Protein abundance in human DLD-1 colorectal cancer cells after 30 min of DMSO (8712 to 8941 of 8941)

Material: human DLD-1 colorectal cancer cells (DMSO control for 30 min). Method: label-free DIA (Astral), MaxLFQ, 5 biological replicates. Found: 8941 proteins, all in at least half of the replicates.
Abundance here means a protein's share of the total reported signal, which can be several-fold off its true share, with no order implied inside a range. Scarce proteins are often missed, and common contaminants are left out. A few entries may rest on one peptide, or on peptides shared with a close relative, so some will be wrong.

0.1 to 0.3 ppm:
ABCC3
ABHD18
ABHD3
ADCK5
ADGRL1
ADIPOR2
AKNA
ANKRD22
ARHGAP42
ARRDC3
ASTE1
ATF3
ATF4
ATF7IP2
BCL2L11
BRI3
C11orf24
C2orf15
C2orf42
CBARP
CBY1
CCNQ
CDH13
CEP104
CFD
CNTLN
CNTN1
CPQ
CREB3L4
CRPPA
DGKD
DIPK1A
DUSP16
E2F1
EFCAB2
ELF4
ETAA1
ETS2
EZH1
F2RL1
FAM200C
FAM219B
FRMD4B
GFOD2
GLCCI1
GRTP1
HAPSTR1
IFNAR1
IQCE
JAG2
KATNIP
KIAA1958
KIF24
KITLG
KLF4
KLHL25
KSR1
LIPG
LIPT2
LMO4
LNX1
LRRC45
LSM10
MBTD1
MCM9
MDFIC
MDM2
METTL25
MFSD9
MIIP
MSANTD4
MTHFD2L
NAA60
NAT9
NEIL3
NEU3
NGEF
PBX1
PDE3B
PER2
PIGM
PLA2G6
PLCXD1
PLSCR1
PLXDC2
PPFIA3
PPP1R26
PRADC1
PROSER3
PRR14
PRSS22
QPCT
RARG
RASSF8
RBP7
RHPN1
RNF223
RNFT2
RTKN2
SCHIP1/IQCJ-SCHIP1
SEMA4F
SLC25A28
SLC25A38
SLC41A2
SMIM29
SNX10
SOX12
SPRED1
SPRING1
SPRY1
ST3GAL4
STEAP1
TAF11
TBC1D8
TFDP2
TMC6
TMEM94
TRIM58
TRMT44
TSC22D3
TSNARE1
TSPAN10
TSPAN5
TSPYL4
USP45
VDR
VWA5A
WHAMM
WWTR1
ZBTB3
ZBTB41
ZBTB5
ZFPM1
ZIC5
ZKSCAN3
ZNF20
ZNF202
ZNF212
ZNF219
ZNF276
ZNF32
ZNF335
ZNF33A
ZNF354A
ZNF358
ZNF391
ZNF436
ZNF444
ZNF518A
ZNF611
ZNF623
ZNF653
ZNF654
ZNF692
ZNF761
ZNF764
ZXDA/ZXDB

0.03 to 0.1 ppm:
ABCG2
ADCY6
ANO8
ASB13
ATP23
ATP7B
C14orf93
CLEC11A
CPLX1
DAPK1
DCLK2
DEPDC1B
DMWD
ERICH2
FBLN7
GJB3
HBP1
HMGXB3
HSP90AA2P
INO80D
KIZ
KLF3
LRIG3
LYRM9
MAGEF1
MBD6
MFSD5
MIER2
MROH6
MTF1
PARD6A
PHLDA3
PIP5K1B
PITPNM3
PLEKHG5
PPRC1
PTGDS
RAB11FIP3
RBPMS2
RTN4RL2
SESN1
SFI1
SLAIN1
SLC25A39
SLC25A42
SOWAHB
STOX1
TBC1D32
TEX9
TMEM183A
TTPA
UBE2E3
USP31
XBP1
ZBED4
ZDHHC12
ZFP41
ZNF397
ZNF69

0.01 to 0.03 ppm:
CDH6
CREBZF
FAM200A
GCNT1
HIDE1
PALB2
PLEKHB1
SCML1
TMOD1
ZFAT
ZNF839

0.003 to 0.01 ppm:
DZIP3
RGPD8
ZSCAN20